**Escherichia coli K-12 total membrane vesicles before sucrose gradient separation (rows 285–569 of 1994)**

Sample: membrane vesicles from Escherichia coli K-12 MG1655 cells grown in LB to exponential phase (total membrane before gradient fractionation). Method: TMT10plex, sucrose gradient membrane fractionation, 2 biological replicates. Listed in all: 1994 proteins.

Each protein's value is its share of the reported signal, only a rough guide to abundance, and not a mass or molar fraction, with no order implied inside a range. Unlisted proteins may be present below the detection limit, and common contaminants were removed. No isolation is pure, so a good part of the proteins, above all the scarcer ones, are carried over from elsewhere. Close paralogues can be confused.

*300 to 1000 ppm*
* accD (Acetyl-coenzyme A carboxylase carboxyl transferase subunit beta)
* ackA (Acetate kinase)
* acrD (Probable aminoglycoside efflux pump)
* ahpC (Alkyl hydroperoxide reductase C)
* alaA (Glutamate-pyruvate aminotransferase AlaA)
* apbE (FAD:protein FMN transferase)
* argG (Argininosuccinate synthase)
* asnA (Aspartate--ammonia ligase)
* asnS (Asparagine--tRNA ligase)
* atpB (ATP synthase subunit a)
* atpE (ATP synthase subunit c)
* barA (Signal transduction histidine-protein kinase BarA)
* bcsB (Cyclic di-GMP-binding protein)
* bcsC (Cellulose synthase operon protein C)
* blc (Outer membrane lipoprotein Blc)
* cadA (Inducible lysine decarboxylase)
* cadC (Transcriptional activator CadC)
* carB (Carbamoyl phosphate synthase large chain)
* ccp (Cytochrome c peroxidase Ccp)
* cdh (CDP-diacylglycerol pyrophosphatase)
* cirA (Colicin I receptor)
* clsA (Cardiolipin synthase A)
* corA (Magnesium transport protein CorA)
* cpxA (Sensor histidine kinase CpxA)
* csrD (RNase E specificity factor CsrD)
* cydB (Cytochrome bd-I ubiquinol oxidase subunit 2)
* cydC (Glutathione/L-cysteine transport system ATP-binding/permease protein CydC)
* dacB (D-alanyl-D-alanine carboxypeptidase DacB)
* dctA (Aerobic C4-dicarboxylate transport protein)
* dedD (Cell division protein DedD)
* degQ (Periplasmic pH-dependent serine endoprotease DegQ)
* deoA (Thymidine phosphorylase)
* dgcJ (Probable diguanylate cyclase DgcJ)
* digH (Glycosyl hydrolase DigH)
* djlA (Co-chaperone protein DjlA)
* dnaB (Replicative DNA helicase DnaB)
* dnaE (DNA polymerase III subunit alpha)
* dnaJ (Chaperone protein DnaJ)
* dppD (Dipeptide transport ATP-binding protein DppD)
* dppF (Dipeptide transport ATP-binding protein DppF)
* dsdA (D-serine dehydratase)
* dsdX (D-serine transporter DsdX)
* dtpA (Dipeptide and tripeptide permease A)
* dxs (1-deoxy-D-xylulose-5-phosphate synthase)
* emtA (Endo-type membrane-bound lytic murein transglycosylase A)
* envC (Murein hydrolase activator EnvC)
* envZ (Sensor histidine kinase EnvZ)
* era (GTPase Era)
* etk (Tyrosine-protein kinase etk)
* exbB (Biopolymer transport protein ExbB)
* fabG (3-oxoacyl-[acyl-carrier-protein] reductase FabG)
* fabI (Enoyl-[acyl-carrier-protein] reductase [NADH] FabI)
* fabZ (3-hydroxyacyl-[acyl-carrier-protein] dehydratase FabZ)
* fadI (3-ketoacyl-CoA thiolase FadI)
* fadJ (Fatty acid oxidation complex subunit alpha)
* feoB (Fe(2+) transporter FeoB)
* fepA (Ferrienterobactin receptor)
* fliF (Flagellar M-ring protein)
* flu (Antigen 43)
* frdB (Fumarate reductase iron-sulfur subunit)
* frdC (Fumarate reductase subunit C)
* ftsE (Cell division ATP-binding protein FtsE)
* ftsQ (Cell division protein FtsQ)
* ftsX (Cell division protein FtsX)
* galF (UTP--glucose-1-phosphate uridylyltransferase)
* gatC (PTS system galactitol-specific EIIC component)
* gatD (Galactitol 1-phosphate 5-dehydrogenase)
* glmM (Phosphoglucosamine mutase)
* glmS (Glutamine--fructose-6-phosphate aminotransferase [isomerizing])
* glnA (Glutamine synthetase)
* glnD (Bifunctional uridylyltransferase/uridylyl-removing enzyme)
* glnQ (Glutamine transport ATP-binding protein GlnQ)
* glpC (Anaerobic glycerol-3-phosphate dehydrogenase subunit C)
* glrK (Sensor histidine kinase GlrK)
* gltB (Glutamate synthase [NADPH] large chain)
* gltL (Glutamate/aspartate import ATP-binding protein GltL)
* gltP (Proton/glutamate-aspartate symporter)
* glyQ (Glycine--tRNA ligase alpha subunit)
* gnd (6-phosphogluconate dehydrogenase, decarboxylating)
* gntT (High-affinity gluconate transporter)
* gpmI (2,3-bisphosphoglycerate-independent phosphoglycerate mutase)
* guaA (GMP synthase [glutamine-hydrolyzing])
* gyrA (DNA gyrase subunit A)
* hemG (Protoporphyrinogen IX dehydrogenase [quinone])
* hemL (Glutamate-1-semialdehyde 2,1-aminomutase)
* hemY (Protein HemY)
* hisS (Histidine--tRNA ligase)
* hrpA (ATP-dependent RNA helicase HrpA)
* hscA (Chaperone protein HscA)
* hslJ (Heat shock protein HslJ)
* htpX (Protease HtpX)
* htrL (Protein HtrL)
* hybC (Hydrogenase-2 large chain)
* icd (Isocitrate dehydrogenase [NADP])
* ileS (Isoleucine--tRNA ligase)
* infC (Translation initiation factor IF-3)
* iscS (Cysteine desulfurase IscS)
* ispG (4-hydroxy-3-methylbut-2-en-1-yl diphosphate synthase (flavodoxin))
* katG (Catalase-peroxidase)
* kup (Low affinity potassium transport system protein Kup)
* lapB (Lipopolysaccharide assembly protein B)
* leuS (Leucine--tRNA ligase)
* lhgD (L-2-hydroxyglutarate dehydrogenase)
* ligA (DNA ligase)
* lnt (Apolipoprotein N-acyltransferase)
* loiP (Metalloprotease LoiP)
* lolC (Lipoprotein-releasing system transmembrane protein LolC)
* lolD (Lipoprotein-releasing system ATP-binding protein LolD)
* lolE (Lipoprotein-releasing system transmembrane protein LolE)
* lpoB (Penicillin-binding protein activator LpoB)
* lptB (Lipopolysaccharide export system ATP-binding protein LptB)
* lptF (Lipopolysaccharide export system permease protein LptF)
* lpxM (Lipid A biosynthesis myristoyltransferase)
* lysS (Lysine--tRNA ligase)
* macA (Macrolide export protein MacA)
* macB (Macrolide export ATP-binding/permease protein MacB)
* malF (Maltose/maltodextrin transport system permease protein MalF)
* malT (HTH-type transcriptional regulator MalT)
* mdh (Malate dehydrogenase)
* mdlA (Multidrug resistance-like ATP-binding protein MdlA)
* mdoG (Glucans biosynthesis protein G)
* mdtA (Multidrug resistance protein MdtA)
* mdtF (Multidrug resistance protein MdtF)
* metG (Methionine--tRNA ligase)
* metL (Bifunctional aspartokinase/homoserine dehydrogenase 2)
* metN (Methionine import ATP-binding protein MetN)
* mipA (MltA-interacting protein)
* mlaD (Intermembrane phospholipid transport system binding protein MlaD)
* mlaF (Intermembrane phospholipid transport system ATP-binding protein MlaF)
* mlc (DNA-binding transcriptional repressor Mlc)
* mltA (Membrane-bound lytic murein transglycosylase A)
* mltC (Membrane-bound lytic murein transglycosylase C)
* mnmG (tRNA uridine 5-carboxymethylaminomethyl modification enzyme MnmG)
* mqo (Malate:quinone oxidoreductase)
* mraY (Phospho-N-acetylmuramoyl-pentapeptide-transferase)
* mrdB (Peptidoglycan glycosyltransferase MrdB)
* mrp (Iron-sulfur cluster carrier protein)
* mscL (Large-conductance mechanosensitive channel)
* mscS (Small-conductance mechanosensitive channel)
* mukF (Chromosome partition protein MukF)
* murC (UDP-N-acetylmuramate--L-alanine ligase)
* murG (UDP-N-acetylglucosamine--N-acetylmuramyl-(pentapeptide) pyrophosphoryl-undecaprenol N-acetylglucosamine transferase)
* mutS (DNA mismatch repair protein MutS)
* nanC (N-acetylneuraminic acid outer membrane channel protein NanC)
* nanT (Sialic acid transporter NanT)
* narX (Nitrate/nitrite sensor protein NarX)
* nfrA (Bacteriophage adsorption protein A)
* nlpD (Murein hydrolase activator NlpD)
* nlpE (Lipoprotein NlpE)
* nlpI (Lipoprotein NlpI)
* nusB (Transcription antitermination protein NusB)
* obgE (GTPase ObgE/CgtA)
* ompR (DNA-binding dual transcriptional regulator OmpR)
* ompW (Outer membrane protein W)
* opgE (Phosphoethanolamine transferase OpgE)
* oppA (Periplasmic oligopeptide-binding protein OppA)
* oppB (Oligopeptide transport system permease protein OppB)
* paeA (Polyamine export protein)
* parC (DNA topoisomerase 4 subunit A)
* parE (DNA topoisomerase 4 subunit B)
* pcnB (Poly(A) polymerase I)
* pdeA (Probable cyclic di-GMP phosphodiesterase PdeA)
* pdeI (Probable cyclic di-GMP phosphodiesterase PdeI)
* pheT (Phenylalanine--tRNA ligase beta subunit)
* phoQ (Sensor protein PhoQ)
* plaP (Low-affinity putrescine importer PlaP)
* pldA (Phospholipase A1)
* plsC (1-acyl-sn-glycerol-3-phosphate acyltransferase)
* polA (DNA polymerase I)
* potB (Spermidine/putrescine transport system permease protein PotB)
* ppc (Phosphoenolpyruvate carboxylase)
* ppnN (Pyrimidine/purine nucleotide 5'-monophosphate nucleosidase)
* ppsA (Phosphoenolpyruvate synthase)
* prfC (Peptide chain release factor RF3)
* proP (Proline/betaine transporter)
* proS (Proline--tRNA ligase)
* proV (Glycine betaine/proline betaine transport system ATP-binding protein ProV)
* psd (Phosphatidylserine decarboxylase proenzyme)
* pspA (Phage shock protein A)
* pssA (CDP-diacylglycerol--serine O-phosphatidyltransferase PssA)
* ptsP (Phosphoenolpyruvate-dependent phosphotransferase system)
* qmcA (Protein QmcA)
* rbbA (Ribosome-associated ATPase)
* rcsC (Sensor histidine kinase RcsC)
* rcsF (Outer membrane lipoprotein RcsF)
* relA (GTP pyrophosphokinase)
* rimO (Ribosomal protein uS12 methylthiotransferase RimO)
* rlmN (Dual-specificity RNA methyltransferase RlmN)
* rlpA (Endolytic peptidoglycan transglycosylase RlpA)
* rmuC (DNA recombination protein RmuC)
* rnr (Ribonuclease R)
* rplN (Large ribosomal subunit protein uL14)
* rplP (Large ribosomal subunit protein uL16)
* rplQ (Large ribosomal subunit protein bL17)
* rplR (Large ribosomal subunit protein uL18)
* rplU (Large ribosomal subunit protein bL21)
* rplW (Large ribosomal subunit protein uL23)
* rplX (Large ribosomal subunit protein uL24)
* rplY (Large ribosomal subunit protein bL25)
* rpmA (Large ribosomal subunit protein bL27)
* rpoA (DNA-directed RNA polymerase subunit alpha)
* rpoE (ECF RNA polymerase sigma-E factor)
* rpsF (Small ribosomal subunit protein bS6)
* rpsK (Small ribosomal subunit protein uS11)
* rpsL (Small ribosomal subunit protein uS12)
* rpsN (Small ribosomal subunit protein uS14)
* rpsO (Small ribosomal subunit protein uS15)
* rpsQ (Small ribosomal subunit protein uS17)
* rpsR (Small ribosomal subunit protein bS18)
* rpsU (Small ribosomal subunit protein bS21)
* rseP (Regulator of sigma-E protease RseP)
* sapA (Probable ABC transporter periplasmic-binding protein SapA)
* sapD (Putrescine export system ATP-binding protein SapD)
* sdaA (L-serine dehydratase 1)
* secG (Protein-export membrane protein SecG)
* seqA (Negative modulator of initiation of replication)
* skp (Chaperone protein Skp)
* slp (Outer membrane protein Slp)
* srlE (PTS system glucitol/sorbitol-specific EIIB component)
* srmB (ATP-dependent RNA helicase SrmB)
* sthA (Soluble pyridine nucleotide transhydrogenase)
* suhB (Nus factor SuhB)
* tatA (Sec-independent protein translocase protein TatA)
* tcyN (L-cystine transport system ATP-binding protein TcyN)
* tdcC (Threonine/serine transporter TdcC)
* tdcE (PFL-like enzyme TdcE)
* thrS (Threonine--tRNA ligase)
* tolB (Tol-Pal system protein TolB)
* tonB (Protein TonB)
* topA (DNA topoisomerase 1)
* trkA (Trk system potassium uptake protein TrkA)
* tsaD (tRNA N6-adenosine threonylcarbamoyltransferase)
* ttcA (tRNA-cytidine(32) 2-sulfurtransferase)
* tyrR (HTH-type transcriptional regulatory protein TyrR)
* ubiA (4-hydroxybenzoate octaprenyltransferase)
* ubiB (Probable protein kinase UbiB)
* ubiE (Ubiquinone/menaquinone biosynthesis C-methyltransferase UbiE)
* ucpA (Oxidoreductase UcpA)
* uspE (Universal stress protein E)
* uvrB (UvrABC system protein B)
* valS (Valine--tRNA ligase)
* waaA (3-deoxy-D-manno-octulosonic acid transferase)
* waaC (Lipopolysaccharide heptosyltransferase 1)
* waaJ (Lipopolysaccharide 1,2-glucosyltransferase)
* waaO (Lipopolysaccharide glucosyltransferase WaaO)
* waaP (Lipopolysaccharide core heptose(I) kinase WaaP)
* waaQ (Lipopolysaccharide heptosyltransferase 3)
* waaY (Lipopolysaccharide core heptose(II) kinase WaaY)
* waaZ (Probable 3-deoxy-manno-octulosonic acid transferase)
* wbbJ (Putative lipopolysaccharide biosynthesis O-acetyl transferase WbbJ)
* wecA (Undecaprenyl-phosphate alpha-N-acetylglucosaminyl 1-phosphate transferase)
* wecF (TDP-N-acetylfucosamine:lipid II N-acetylfucosaminyltransferase)
* yaiW (Uncharacterized protein YaiW)
* ybaL (Putative cation/proton antiporter YbaL)
* ybbO (Uncharacterized oxidoreductase YbbO)
* ybdG (Mechanosensing system component YbdG)
* ybhG (UPF0194 membrane protein YbhG)
* ybjL (Putative transport protein YbjL)
* ybjP (Uncharacterized lipoprotein YbjP)
* ybjX (Uncharacterized protein YbjX)
* ycbZ (Putative Lon protease homolog)
* ydbH (Probable phospholipid transport protein YdbH)
* ydbK (Probable pyruvate-flavodoxin oxidoreductase)
* yddB (Uncharacterized protein YddB)
* yeaG (Serine/threonine kinase YeaG)
* yegH (UPF0053 protein YegH)
* yejM (Inner membrane protein YejM)
* yfcH (Epimerase family protein YfcH)
* yfdH (Prophage bactoprenol glucosyl transferase homolog)
* yfdI (Uncharacterized protein YfdI)
* yfeY (Uncharacterized protein YfeY)
* ygeR (Uncharacterized lipoprotein YgeR)
* yghJ (Putative lipoprotein AcfD homolog)
* ygiB (UPF0441 protein YgiB)
* yheS (Probable ATP-binding protein YheS)
* yhhM (Uncharacterized protein YhhM)
* yiaF (Uncharacterized protein YiaF)
* yicH (AsmA family protein YicH)
* yjcE (Uncharacterized Na(+)/H(+) exchanger YjcE)
* ynfB (UPF0482 protein YnfB)
* yojI (ABC transporter ATP-binding/permease protein YojI)
* yqeG (Inner membrane transport protein YqeG)
* yqhA (UPF0114 protein YqhA)
* zipA (Cell division protein ZipA)
* zwf (Glucose-6-phosphate 1-dehydrogenase)